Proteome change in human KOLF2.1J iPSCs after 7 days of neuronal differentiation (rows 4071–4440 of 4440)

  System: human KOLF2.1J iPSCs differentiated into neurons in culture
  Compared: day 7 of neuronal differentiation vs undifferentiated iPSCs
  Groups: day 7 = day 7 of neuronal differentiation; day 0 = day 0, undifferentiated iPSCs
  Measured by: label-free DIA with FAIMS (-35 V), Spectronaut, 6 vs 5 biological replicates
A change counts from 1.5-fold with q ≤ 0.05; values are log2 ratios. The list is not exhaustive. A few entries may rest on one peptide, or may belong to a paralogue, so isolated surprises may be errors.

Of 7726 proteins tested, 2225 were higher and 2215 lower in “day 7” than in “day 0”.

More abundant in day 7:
TMEM160 (Transmembrane protein 160): +0.7, 6/6 agree; MRS2 (Magnesium transporter MRS2 homolog, mitochondrial): +0.7, 6/6 agree; CHAMP1 (Chromosome alignment-maintaining phosphoprotein 1): +0.7, 6/6 agree; TUBA4A (Tubulin alpha-4A chain): +0.7, 6/6 agree; ADAM11 (Disintegrin and metalloproteinase domain-containing protein 11): +0.7, 6/6 agree; RICTOR (Rapamycin-insensitive companion of mTOR): +0.7, 6/6 agree; LRP1 (Prolow-density lipoprotein receptor-related protein 1): +0.7, 6/6 agree; MANEA (Glycoprotein endo-alpha-1,2-mannosidase): +0.7, 6/6 agree; SRSF4 (Serine/arginine-rich splicing factor 4): +0.7, 6/6 agree; UNC5B (Netrin receptor UNC5B): +0.7, 5/6 agree; DLD (Dihydrolipoyl dehydrogenase, mitochondrial): +0.7, 6/6 agree; PODXL2 (Podocalyxin-like protein 2): +0.7, 6/6 agree; ILKAP (Integrin-linked kinase-associated serine/threonine phosphatase 2C): +0.7, 6/6 agree; PCBD2 (Pterin-4-alpha-carbinolamine dehydratase 2): +0.7, 6/6 agree; ATP11C (Phospholipid-transporting ATPase IG): +0.7, 6/6 agree; ELAC1 (Zinc phosphodiesterase ELAC protein 1): +0.7, 6/6 agree.
KHDRBS3 (KH domain-containing, RNA-binding, signal transduction-associated protein 3): +0.7, 6/6 agree; SELL (L-selectin): +0.7, 6/6 agree; MEF2C (Myocyte-specific enhancer factor 2C): +0.7, 6/6 agree; SNX14 (Sorting nexin-14): +0.7, 6/6 agree; MRPL21 (Large ribosomal subunit protein bL21m): +0.7, 6/6 agree; DVL1 (Segment polarity protein dishevelled homolog DVL-1): +0.7, 6/6 agree; UBE2M (NEDD8-conjugating enzyme Ubc12): +0.7, 6/6 agree; UFL1 (E3 UFM1-protein ligase 1): +0.7, 6/6 agree; CTSA (Lysosomal protective protein): +0.7, 6/6 agree; CXADR (Coxsackievirus and adenovirus receptor): +0.7, 6/6 agree; ALG3 (Dol-P-Man:Man(5)GlcNAc(2)-PP-Dol alpha-1,3-mannosyltransferase): +0.7, 6/6 agree; PSMB5 (Proteasome subunit beta type-5): +0.7, 6/6 agree; FAM107B (Protein FAM107B): +0.7, 6/6 agree; RAPGEF1 (Rap guanine nucleotide exchange factor 1): +0.7, 6/6 agree; AKR7A2 (Aflatoxin B1 aldehyde reductase member 2): +0.7, 6/6 agree; CHST12 (Carbohydrate sulfotransferase 12): +0.7, 6/6 agree.
SLC30A7 (Zinc transporter 7): +0.7, 6/6 agree; NF2 (Merlin): +0.7, 6/6 agree; CLCN3 (H(+)/Cl(-) exchange transporter 3): +0.7, 5/6 agree; AP4B1 (AP-4 complex subunit beta-1): +0.7, 6/6 agree; ACBD5 (Acyl-CoA-binding domain-containing protein 5): +0.7, 6/6 agree; CHPF2 (Chondroitin sulfate glucuronyltransferase): +0.7, 6/6 agree; LLGL1 (Lethal(2) giant larvae protein homolog 1): +0.7, 6/6 agree; SFN (14-3-3 protein sigma): +0.7, 5/5 agree; DBR1 (Lariat debranching enzyme): +0.7, 6/6 agree; FMR1 (Fragile X messenger ribonucleoprotein 1): +0.7, 5/6 agree; NXF1 (Nuclear RNA export factor 1): +0.7, 6/6 agree; GOLGA2 (Golgin subfamily A member 2): +0.7, 6/6 agree; ATRX (Transcriptional regulator ATRX): +0.7, 6/6 agree; NDUFB10 (NADH dehydrogenase [ubiquinone] 1 beta subcomplex subunit 10): +0.7, 6/6 agree; NIPSNAP1 (Protein NipSnap homolog 1): +0.7, 6/6 agree; HSD17B7 (3-keto-steroid reductase/17-beta-hydroxysteroid dehydrogenase 7): +0.7, 6/6 agree.
TRIM46 (Tripartite motif-containing protein 46): +0.7, 6/6 agree; SRSF6 (Serine/arginine-rich splicing factor 6): +0.7, 5/6 agree; TIMM17B (Mitochondrial import inner membrane translocase subunit Tim17-B): +0.7, 5/6 agree; SEPTIN2 (Septin-2): +0.7, 6/6 agree; FKBP1A (Peptidyl-prolyl cis-trans isomerase FKBP1A): +0.7, 6/6 agree; DNM2 (Dynamin-2): +0.7, 6/6 agree; ZKSCAN8 (Zinc finger protein with KRAB and SCAN domains 8): +0.7, 6/6 agree; PRKAA1 (5'-AMP-activated protein kinase catalytic subunit alpha-1): +0.7, 6/6 agree; KLHL9 (Kelch-like protein 9): +0.7, 6/6 agree; PNPLA8 (Calcium-independent phospholipase A2-gamma): +0.7, 6/6 agree; HELZ2 (3'-5' exoribonuclease HELZ2): +0.7, 6/6 agree; VKORC1L1 (Vitamin K epoxide reductase complex subunit 1-like protein 1): +0.7, 6/6 agree; LIMD2 (LIM domain-containing protein 2): +0.7, 6/6 agree; ANKRD28 (Serine/threonine-protein phosphatase 6 regulatory ankyrin repeat subunit A): +0.7, 6/6 agree; NR6A1 (Nuclear receptor subfamily 6 group A member 1): +0.7, 6/6 agree; PUDP (Pseudouridine-5'-phosphatase): +0.7, 6/6 agree.
DPM1 (Dolichol-phosphate mannosyltransferase subunit 1): +0.7, 6/6 agree; ALG11 (GDP-Man:Man(3)GlcNAc(2)-PP-Dol alpha-1,2-mannosyltransferase): +0.7, 6/6 agree; RIOK3 (Serine/threonine-protein kinase RIO3): +0.7, 6/6 agree; RPS6KA2 (Ribosomal protein S6 kinase alpha-2): +0.7, 6/6 agree; BLTP3A (Bridge-like lipid transfer protein family member 3A): +0.7, 6/6 agree; AKAP10 (A-kinase anchor protein 10, mitochondrial): +0.7, 6/6 agree; PON2 (Serum paraoxonase/arylesterase 2): +0.7, 6/6 agree; ACAT1 (Acetyl-CoA acetyltransferase, mitochondrial): +0.7, 6/6 agree; TIMM50 (Mitochondrial import inner membrane translocase subunit TIM50): +0.7, 6/6 agree; TET3 (Methylcytosine dioxygenase TET3): +0.7, 6/6 agree; SNX9 (Sorting nexin-9): +0.7, 6/6 agree; MBTPS2 (Membrane-bound transcription factor site-2 protease): +0.7, 5/5 agree; SSR4 (Translocon-associated protein subunit delta): +0.7, 6/6 agree; DBN1 (Drebrin): +0.7, 6/6 agree; DNLZ (DNL-type zinc finger protein): +0.7, 6/6 agree; WDR81 (WD repeat-containing protein 81): +0.7, 6/6 agree.
NDUFAF6 (NADH dehydrogenase (ubiquinone) complex I, assembly factor 6): +0.7, 6/6 agree; AUH (Methylglutaconyl-CoA hydratase, mitochondrial): +0.7, 6/6 agree; MARCKSL1 (MARCKS-related protein): +0.7, 6/6 agree; HINT2 (Adenosine 5'-monophosphoramidase HINT2): +0.7, 6/6 agree; TST (Thiosulfate sulfurtransferase): +0.7, 6/6 agree; PRKDC (DNA-dependent protein kinase catalytic subunit): +0.7, 6/6 agree; COX5B (Cytochrome c oxidase subunit 5B, mitochondrial): +0.7, 6/6 agree; KIF2A (Kinesin-like protein KIF2A): +0.7, 6/6 agree; VIM (Vimentin): +0.7, 6/6 agree; HMG20A (High mobility group protein 20A): +0.7, 6/6 agree; OSBPL3 (Oxysterol-binding protein-related protein 3): +0.7, 6/6 agree; FLYWCH2 (FLYWCH family member 2): +0.7, 6/6 agree; SACM1L (Phosphatidylinositol-3-phosphatase SAC1): +0.7, 6/6 agree; ACAD9 (Complex I assembly factor ACAD9, mitochondrial): +0.7, 6/6 agree; ACTC1/ACTA1 (Actin, alpha cardiac muscle 1): +0.7, 6/6 agree; GOLGA3 (Golgin subfamily A member 3): +0.7, 6/6 agree.
NIPBL (Nipped-B-like protein): +0.7, 6/6 agree; PBRM1 (Protein polybromo-1): +0.7, 6/6 agree; NCOA5 (Nuclear receptor coactivator 5): +0.7, 6/6 agree; EXOG (Nuclease EXOG, mitochondrial): +0.7, 6/6 agree; PLEKHA8 (Pleckstrin homology domain-containing family A member 8): +0.7, 6/6 agree; PDCD11 (Protein RRP5 homolog): +0.7, 6/6 agree; PGLS (6-phosphogluconolactonase): +0.7, 6/6 agree; NAT1 (Arylamine N-acetyltransferase 1): +0.7, 5/5 agree; USP3 (Ubiquitin carboxyl-terminal hydrolase 3): +0.7, 6/6 agree; LIMK1 (LIM domain kinase 1): +0.7, 6/6 agree; COX6B1 (Cytochrome c oxidase subunit 6B1): +0.7, 6/6 agree; HACD2 (Very-long-chain (3R)-3-hydroxyacyl-CoA dehydratase 2): +0.7, 6/6 agree; UBN1 (Ubinuclein-1): +0.7, 6/6 agree; LRSAM1 (E3 ubiquitin-protein ligase LRSAM1): +0.7, 6/6 agree; EXOC6B (Exocyst complex component 6B): +0.7, 6/6 agree; KBTBD6 (Kelch repeat and BTB domain-containing protein 6): +0.7, 6/6 agree.
DPY19L3 (Protein C-mannosyl-transferase DPY19L3): +0.6, 6/6 agree; EMC3 (ER membrane protein complex subunit 3): +0.6, 6/6 agree; NIT1 (Deaminated glutathione amidase): +0.6, 6/6 agree; AFF4 (AF4/FMR2 family member 4): +0.6, 6/6 agree; GGPS1 (Geranylgeranyl pyrophosphate synthase): +0.6, 6/6 agree; CLK1 (Dual specificity protein kinase CLK1): +0.6, 5/5 agree; SLC25A12 (Electrogenic aspartate/glutamate antiporter SLC25A12, mitochondrial): +0.6, 6/6 agree; ISCA1 (Iron-sulfur cluster assembly 1 homolog, mitochondrial): +0.6, 6/6 agree; PLXNB1 (Plexin-B1): +0.6, 6/6 agree; NCDN (Neurochondrin): +0.6, 6/6 agree; CEBPE (CCAAT/enhancer-binding protein epsilon): +0.6, 5/5 agree; PITRM1 (Presequence protease, mitochondrial): +0.6, 6/6 agree; MFN2 (Mitofusin-2): +0.6, 6/6 agree; RBCK1 (RanBP-type and C3HC4-type zinc finger-containing protein 1): +0.6, 5/5 agree; PDS5B (Sister chromatid cohesion protein PDS5 homolog B): +0.6, 6/6 agree; SRPK2 (SRSF protein kinase 2): +0.6, 6/6 agree.
PGRMC2 (Membrane-associated progesterone receptor component 2): +0.6, 6/6 agree; CTCF (Transcriptional repressor CTCF): +0.6, 6/6 agree; FARP2 (FERM, ARHGEF and pleckstrin domain-containing protein 2): +0.6, 6/6 agree; BDH1 (D-beta-hydroxybutyrate dehydrogenase, mitochondrial): +0.6, 6/6 agree; MT-ND3 (NADH-ubiquinone oxidoreductase chain 3): +0.6, 6/6 agree; AP4M1 (AP-4 complex subunit mu-1): +0.6, 6/6 agree; GGA1 (ADP-ribosylation factor-binding protein GGA1): +0.6, 5/6 agree; TMEM97 (Sigma intracellular receptor 2): +0.6, 6/6 agree; TMED7 (Transmembrane emp24 domain-containing protein 7): +0.6, 6/6 agree; DICER1 (Endoribonuclease Dicer): +0.6, 6/6 agree; PIGT (GPI-anchor transamidase component PIGT): +0.6, 6/6 agree; EXD2 (Exonuclease 3'-5' domain-containing protein 2): +0.6, 6/6 agree; NDUFS3 (NADH dehydrogenase [ubiquinone] iron-sulfur protein 3, mitochondrial): +0.6, 6/6 agree; CLCN7 (H(+)/Cl(-) exchange transporter 7): +0.6, 6/6 agree; NAV2 (Neuron navigator 2): +0.6, 6/6 agree; PIGS (GPI-anchor transamidase component PIGS): +0.6, 6/6 agree.
AP3D1 (AP-3 complex subunit delta-1): +0.6, 6/6 agree; EXOC1 (Exocyst complex component 1): +0.6, 6/6 agree; HNRNPLL (Heterogeneous nuclear ribonucleoprotein L-like): +0.6, 6/6 agree; MGST2 (Microsomal glutathione S-transferase 2): +0.6, 6/6 agree; POR (NADPH--cytochrome P450 reductase): +0.6, 6/6 agree; AP2M1 (AP-2 complex subunit mu): +0.6, 6/6 agree; ACTN4: +0.6, 6/6 agree; IDH1 (Isocitrate dehydrogenase [NADP] cytoplasmic): +0.6, 6/6 agree; ALS2 (Alsin): +0.6, 6/6 agree; TNIP1 (TNFAIP3-interacting protein 1): +0.6, 3/3 agree; SEC63 (Translocation protein SEC63 homolog): +0.6, 6/6 agree; YWHAZ (14-3-3 protein zeta/delta): +0.6, 6/6 agree; MYOT (Myotilin): +0.6, 4/4 agree; BRD3 (Bromodomain-containing protein 3): +0.6, 6/6 agree; MOGS (Mannosyl-oligosaccharide glucosidase): +0.6, 6/6 agree; BAIAP2 (BAR/IMD domain-containing adapter protein 2): +0.6, 6/6 agree.
ASRGL1 (Isoaspartyl peptidase/L-asparaginase): +0.6, 6/6 agree; RNF123 (E3 ubiquitin-protein ligase RNF123): +0.6, 6/6 agree; IGF2BP2 (Insulin-like growth factor 2 mRNA-binding protein 2): +0.6, 6/6 agree; ALDH3A2 (Aldehyde dehydrogenase family 3 member A2): +0.6, 6/6 agree; DCAKD (Dephospho-CoA kinase domain-containing protein): +0.6, 6/6 agree; RBMX/RBMXL1 (RNA-binding motif protein, X chromosome): +0.6, 6/6 agree; ZFPL1 (Zinc finger protein-like 1): +0.6, 6/6 agree; FH (Fumarate hydratase, mitochondrial): +0.6, 6/6 agree; FRG1 (Protein FRG1): +0.6, 6/6 agree; NUDT10 (Diphosphoinositol polyphosphate phosphohydrolase 3-alpha): +0.6, 6/6 agree; AARS2 (Alanine--tRNA ligase, mitochondrial): +0.6, 6/6 agree; LACTB (Serine beta-lactamase-like protein LACTB, mitochondrial): +0.6, 6/6 agree; MAP2K6 (Dual specificity mitogen-activated protein kinase kinase 6): +0.6, 6/6 agree; PICALM (Phosphatidylinositol-binding clathrin assembly protein): +0.6, 6/6 agree; FAM219B (Protein FAM219B): +0.6, 6/6 agree; IARS2 (Isoleucine--tRNA ligase, mitochondrial): +0.6, 6/6 agree.
TOR1A (Torsin-1A): +0.6, 6/6 agree; NHLRC2 (NHL repeat-containing protein 2): +0.6, 6/6 agree; CS (Citrate synthase, mitochondrial): +0.6, 6/6 agree; TSG101 (Tumor susceptibility gene 101 protein): +0.6, 6/6 agree; EMC6 (ER membrane protein complex subunit 6): +0.6, 6/6 agree; PARP4 (Protein mono-ADP-ribosyltransferase PARP4): +0.6, 5/5 agree; TMEM59L (Transmembrane protein 59-like): +0.6, 5/6 agree; LDLR (Low-density lipoprotein receptor): +0.6, 6/6 agree; HSD17B10 (3-hydroxyacyl-CoA dehydrogenase type-2): +0.6, 6/6 agree; DNM3 (Dynamin-3): +0.6, 6/6 agree; THOC2 (THO complex subunit 2): +0.6, 6/6 agree; PPP1R7 (Protein phosphatase 1 regulatory subunit 7): +0.6, 6/6 agree; VPS52 (Vacuolar protein sorting-associated protein 52 homolog): +0.6, 6/6 agree; SMARCA4 (SWI/SNF-related matrix-associated actin-dependent regulator of chromatin subfamily A member 4): +0.6, 6/6 agree; RAB1A (Ras-related protein Rab-1A): +0.6, 6/6 agree; R3HCC1 (R3H and coiled-coil domain-containing protein 1): +0.6, 6/6 agree.
CLPP (ATP-dependent Clp protease proteolytic subunit, mitochondrial): +0.6, 6/6 agree; RHOC (Rho-related GTP-binding protein RhoC): +0.6, 6/6 agree; ACOT8 (Acyl-coenzyme A thioesterase 8): +0.6, 6/6 agree; CCDC51 (Mitochondrial potassium channel): +0.6, 6/6 agree; MPP7 (MAGUK p55 subfamily member 7): +0.6, 6/6 agree; STRN3 (Striatin-3): +0.6, 6/6 agree; GSTZ1 (Maleylacetoacetate isomerase): +0.6, 6/6 agree; RCN2 (Reticulocalbin-2): +0.6, 6/6 agree; ANKMY2 (Ankyrin repeat and MYND domain-containing protein 2): +0.6, 6/6 agree; RTCA (RNA 3'-terminal phosphate cyclase): +0.6, 6/6 agree; CLTC (Clathrin heavy chain 1): +0.6, 6/6 agree; SMAP2 (Stromal membrane-associated protein 2): +0.6, 6/6 agree; MB21D2 (Nucleotidyltransferase MB21D2): +0.6, 6/6 agree.

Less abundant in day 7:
RALGPS2 (Ras-specific guanine nucleotide-releasing factor RalGPS2): -0.7, 6/6 agree; PPIL2 (RING-type E3 ubiquitin-protein ligase PPIL2): -0.7, 6/6 agree; FAM193B (Protein FAM193B): -0.7, 5/5 agree; TRAPPC2L (Trafficking protein particle complex subunit 2-like protein): -0.7, 6/6 agree; UBN2 (Ubinuclein-2): -0.7, 6/6 agree; TBCE (Tubulin-specific chaperone E): -0.7, 6/6 agree; MYO1D (Unconventional myosin-Id): -0.7, 5/6 agree; P4HA2 (Prolyl 4-hydroxylase subunit alpha-2): -0.7, 6/6 agree; TSTD2 (Thiosulfate sulfurtransferase/rhodanese-like domain-containing protein 2): -0.7, 5/5 agree; EIF2A (Eukaryotic translation initiation factor 2A): -0.7, 6/6 agree; SMG6 (Telomerase-binding protein EST1A): -0.7, 6/6 agree; FASTKD1 (FAST kinase domain-containing protein 1, mitochondrial): -0.7, 6/6 agree; UBE2O ((E3-independent) E2 ubiquitin-conjugating enzyme): -0.7, 6/6 agree; ACD (Adrenocortical dysplasia protein homolog): -0.7, 6/6 agree; PEX6 (Peroxisomal ATPase PEX6): -0.7, 5/5 agree; GALNT1 (Polypeptide N-acetylgalactosaminyltransferase 1): -0.7, 6/6 agree; SMNDC1 (Survival of motor neuron-related-splicing factor 30): -0.7, 6/6 agree; TRPT1 (tRNA 2'-phosphotransferase 1): -0.7, 6/6 agree; CEP350 (Centrosome-associated protein 350): -0.7, 6/6 agree.
NUP58 (Nucleoporin p58/p45): -0.7, 6/6 agree; PICK1 (PRKCA-binding protein): -0.7, 6/6 agree; GEMIN5 (Gem-associated protein 5): -0.7, 6/6 agree; CENPU (Centromere protein U): -0.7, 6/6 agree; ESYT1 (Extended synaptotagmin-1): -0.7, 6/6 agree; TAF2 (Transcription initiation factor TFIID subunit 2): -0.7, 5/5 agree; AMZ2 (Archaemetzincin-2): -0.7, 4/4 agree; TMED1 (Transmembrane emp24 domain-containing protein 1): -0.7, 6/6 agree; RCCD1 (RCC1 domain-containing protein 1): -0.7, 6/6 agree; FBXO28 (F-box only protein 28): -0.7, 6/6 agree; UPF1 (Regulator of nonsense transcripts 1): -0.7, 6/6 agree; RIC1 (Guanine nucleotide exchange factor subunit RIC1): -0.7, 6/6 agree; TMX2 (Thioredoxin-related transmembrane protein 2): -0.7, 6/6 agree; PARD3 (Partitioning defective 3 homolog): -0.7, 6/6 agree; WDR35 (WD repeat-containing protein 35): -0.7, 4/5 agree; YEATS2 (YEATS domain-containing protein 2): -0.7, 6/6 agree; NSA2 (Ribosome biogenesis protein NSA2 homolog): -0.7, 6/6 agree; LDHB (L-lactate dehydrogenase B chain): -0.7, 6/6 agree; N4BP1 (NEDD4-binding protein 1): -0.7, 6/6 agree.
SEPHS1 (Selenide, water dikinase 1): -0.7, 6/6 agree; PAIP1 (Polyadenylate-binding protein-interacting protein 1): -0.7, 6/6 agree; EPS8 (Epidermal growth factor receptor kinase substrate 8): -0.7, 3/3 agree; ZMYM3 (Zinc finger MYM-type protein 3): -0.7, 6/6 agree; TWNK (Twinkle mtDNA helicase): -0.7, 6/6 agree; ASCC2 (Activating signal cointegrator 1 complex subunit 2): -0.7, 6/6 agree; ADAM17 (Disintegrin and metalloproteinase domain-containing protein 17): -0.7, 6/6 agree; RANBP3 (Ran-binding protein 3): -0.7, 6/6 agree; PPA1 (Inorganic pyrophosphatase): -0.7, 6/6 agree; AP5B1 (AP-5 complex subunit beta-1): -0.7, 4/4 agree; GTF3C6 (General transcription factor 3C polypeptide 6): -0.7, 5/5 agree; UBE4B (Ubiquitin conjugation factor E4 B): -0.7, 6/6 agree; PRCP (Lysosomal Pro-X carboxypeptidase): -0.7, 6/6 agree; ZGPAT (Zinc finger CCCH-type with G patch domain-containing protein): -0.6, 6/6 agree; DCUN1D1 (DCN1-like protein 1): -0.6, 5/6 agree; ADGRL2 (Adhesion G protein-coupled receptor L2): -0.6, 6/6 agree; JUP (Junction plakoglobin): -0.6, 6/6 agree; KPNB1 (Importin subunit beta-1): -0.6, 6/6 agree; EIF4ENIF1 (Eukaryotic translation initiation factor 4E transporter): -0.6, 6/6 agree.
UHRF2 (E3 ubiquitin-protein ligase UHRF2): -0.6, 6/6 agree; DHRS4 (Dehydrogenase/reductase SDR family member 4): -0.6, 6/6 agree; MAP4K2 (Mitogen-activated protein kinase kinase kinase kinase 2): -0.6, 6/6 agree; NELFA (Negative elongation factor A): -0.6, 6/6 agree; NUDCD3 (NudC domain-containing protein 3): -0.6, 6/6 agree; LRRC41 (Leucine-rich repeat-containing protein 41): -0.6, 6/6 agree; NUB1 (NEDD8 ultimate buster 1): -0.6, 6/6 agree; MAT2B (Methionine adenosyltransferase 2 subunit beta): -0.6, 6/6 agree; NUBPL (Iron-sulfur cluster transfer protein NUBPL): -0.6, 6/6 agree; NFAT5 (Nuclear factor of activated T-cells 5): -0.6, 6/6 agree; WDR70 (WD repeat-containing protein 70): -0.6, 6/6 agree; EEF1E1 (Eukaryotic translation elongation factor 1 epsilon-1): -0.6, 6/6 agree; ZBTB33 (Transcriptional regulator Kaiso): -0.6, 6/6 agree; ALG6 (Dolichyl pyrophosphate Man9GlcNAc2 alpha-1,3-glucosyltransferase): -0.6, 4/4 agree; NDUFAF7 (Protein arginine methyltransferase NDUFAF7, mitochondrial): -0.6, 6/6 agree; ARFGEF3 (Brefeldin A-inhibited guanine nucleotide-exchange protein 3): -0.6, 6/6 agree; ZNF330 (Zinc finger protein 330): -0.6, 6/6 agree; RPL3 (Large ribosomal subunit protein uL3): -0.6, 6/6 agree; DCBLD2 (Discoidin, CUB and LCCL domain-containing protein 2): -0.6, 6/6 agree.
DDX3X (RNA helicase): -0.6, 6/6 agree; ARHGEF1 (Rho guanine nucleotide exchange factor 1): -0.6, 6/6 agree; BCL7C (B-cell CLL/lymphoma 7 protein family member C): -0.6, 6/6 agree; CPSF2 (Cleavage and polyadenylation specificity factor subunit 2): -0.6, 6/6 agree; SRRM2 (Serine/arginine repetitive matrix protein 2): -0.6, 6/6 agree; NUP153 (Nuclear pore complex protein Nup153): -0.6, 6/6 agree; PPIL1 (Peptidyl-prolyl cis-trans isomerase-like 1): -0.6, 6/6 agree; GNL1 (Guanine nucleotide-binding protein-like 1): -0.6, 6/6 agree; HSP90B1 (Endoplasmin): -0.6, 6/6 agree; FLAD1 (FAD synthase): -0.6, 6/6 agree; TXNDC17 (Thioredoxin domain-containing protein 17): -0.6, 6/6 agree; UBL5 (Ubiquitin-like protein 5): -0.6, 5/6 agree; EMC10 (ER membrane protein complex subunit 10): -0.6, 5/6 agree; L3MBTL2 (Lethal(3)malignant brain tumor-like protein 2): -0.6, 6/6 agree; DDX41 (Probable ATP-dependent RNA helicase DDX41): -0.6, 6/6 agree; SPTLC1 (Serine palmitoyltransferase 1): -0.6, 6/6 agree; FARS2 (Phenylalanine--tRNA ligase, mitochondrial): -0.6, 6/6 agree; CACNA2D2 (Voltage-dependent calcium channel subunit alpha-2/delta-2): -0.6, 5/6 agree; RPL32 (Large ribosomal subunit protein eL32): -0.6, 6/6 agree.
TMEM131L (Transmembrane protein 131-like): -0.6, 6/6 agree; AP3B1 (AP-3 complex subunit beta-1): -0.6, 6/6 agree; CYFIP1 (Cytoplasmic FMR1-interacting protein 1): -0.6, 6/6 agree; CCT5 (T-complex protein 1 subunit epsilon): -0.6, 6/6 agree; NDC1 (Nucleoporin NDC1): -0.6, 6/6 agree; L2HGDH (L-2-hydroxyglutarate dehydrogenase, mitochondrial): -0.6, 6/6 agree; CLIC4 (Chloride intracellular channel protein 4): -0.6, 6/6 agree; RUVBL1 (RuvB-like 1): -0.6, 6/6 agree; ZC3H14 (Zinc finger CCCH domain-containing protein 14): -0.6, 6/6 agree; CDC34 (Ubiquitin-conjugating enzyme E2 R1): -0.6, 6/6 agree; RNF169 (E3 ubiquitin-protein ligase RNF169): -0.6, 5/5 agree; EIF3J (Eukaryotic translation initiation factor 3 subunit J): -0.6, 6/6 agree; PRPS1 (Ribose-phosphate pyrophosphokinase 1): -0.6, 6/6 agree; MAPK14 (Mitogen-activated protein kinase 14): -0.6, 6/6 agree; CSTF2 (Cleavage stimulation factor subunit 2): -0.6, 6/6 agree; MTR (Methionine synthase): -0.6, 5/6 agree; CEP192 (Centrosomal protein of 192 kDa): -0.6, 5/5 agree; OCIAD1 (OCIA domain-containing protein 1): -0.6, 6/6 agree; BAG6 (Large proline-rich protein BAG6): -0.6, 6/6 agree.
ERCC3 (General transcription and DNA repair factor IIH helicase/translocase subunit XPB): -0.6, 5/6 agree; PSIP1 (PC4 and SFRS1-interacting protein): -0.6, 6/6 agree; RCHY1 (RING finger and CHY zinc finger domain-containing protein 1): -0.6, 5/5 agree; CNPY2 (Protein canopy homolog 2): -0.6, 6/6 agree; CDAN1 (Codanin-1): -0.6, 4/4 agree; PRKD2 (Serine/threonine-protein kinase D2): -0.6, 6/6 agree; EIF2S3 (Eukaryotic translation initiation factor 2 subunit 3): -0.6, 6/6 agree; TRMT61A (tRNA (adenine(58)-N(1))-methyltransferase catalytic subunit TRMT61A): -0.6, 6/6 agree; RPL26/RPL26L1 (Large ribosomal subunit protein uL24): -0.6, 6/6 agree; EIF3L (Eukaryotic translation initiation factor 3 subunit L): -0.6, 6/6 agree; CCT2 (T-complex protein 1 subunit beta): -0.6, 6/6 agree; WDR33 (pre-mRNA 3' end processing protein WDR33): -0.6, 6/6 agree; PGM2 (Phosphopentomutase): -0.6, 6/6 agree; DVL2 (Segment polarity protein dishevelled homolog DVL-2): -0.6, 6/6 agree; ARHGAP5: -0.6, 6/6 agree; HAX1 (HCLS1-associated protein X-1): -0.6, 5/6 agree; EXOC6 (Exocyst complex component 6): -0.6, 6/6 agree; STX16 (Syntaxin-16): -0.6, 6/6 agree; WDR44 (WD repeat-containing protein 44): -0.6, 6/6 agree.
PLAA (Phospholipase A-2-activating protein): -0.6, 6/6 agree; FTSJ3 (pre-rRNA 2'-O-ribose RNA methyltransferase FTSJ3): -0.6, 6/6 agree; TACO1 (Translational activator of cytochrome c oxidase 1): -0.6, 6/6 agree; SUPT5H (Transcription elongation factor SPT5): -0.6, 6/6 agree; PDIA4 (Protein disulfide-isomerase A4): -0.6, 6/6 agree; RPS26 (Small ribosomal subunit protein eS26): -0.6, 6/6 agree; LEO1 (RNA polymerase-associated protein LEO1): -0.6, 6/6 agree; SNTB2 (Beta-2-syntrophin): -0.6, 6/6 agree; TMTC3 (Protein O-mannosyl-transferase TMTC3): -0.6, 6/6 agree; GPBP1L1 (Vasculin-like protein 1): -0.6, 6/6 agree; RAD21 (Double-strand-break repair protein rad21 homolog): -0.6, 6/6 agree; TXNDC9 (Thioredoxin domain-containing protein 9): -0.6, 6/6 agree; TRMT1L (tRNA (guanine(27)-N(2))-dimethyltransferase): -0.6, 6/6 agree; SLC49A4 (Solute carrier family 49 member 4): -0.6, 2/2 agree; REL (Proto-oncogene c-Rel): -0.6, 4/4 agree; EXOSC4 (Exosome complex component RRP41): -0.6, 6/6 agree; NOC2L (Nucleolar complex protein 2 homolog): -0.6, 6/6 agree; TSEN34 (tRNA-splicing endonuclease subunit Sen34): -0.6, 6/6 agree; ABHD14A-ACY1 (Aminoacylase-1): -0.6, 6/6 agree.
VPS37A (Vacuolar protein sorting-associated protein 37A): -0.6, 6/6 agree; EIF4E (Eukaryotic translation initiation factor 4E): -0.6, 6/6 agree; TRIOBP (TRIO and F-actin-binding protein): -0.6, 6/6 agree; STRAP (Serine-threonine kinase receptor-associated protein): -0.6, 6/6 agree; SOD1 (Superoxide dismutase [Cu-Zn]): -0.6, 6/6 agree; SEC14L1 (SEC14-like protein 1): -0.6, 6/6 agree; ARCN1 (Coatomer subunit delta): -0.6, 6/6 agree; PUF60 (Poly(U)-binding-splicing factor PUF60): -0.6, 6/6 agree; RPS28 (Small ribosomal subunit protein eS28): -0.6, 6/6 agree; ZNF706 (Zinc finger protein 706): -0.6, 6/6 agree; C5orf22 (UPF0489 protein C5orf22): -0.6, 6/6 agree; THUMPD1 (THUMP domain-containing protein 1): -0.6, 6/6 agree; UTP11 (Probable U3 small nucleolar RNA-associated protein 11): -0.6, 6/6 agree.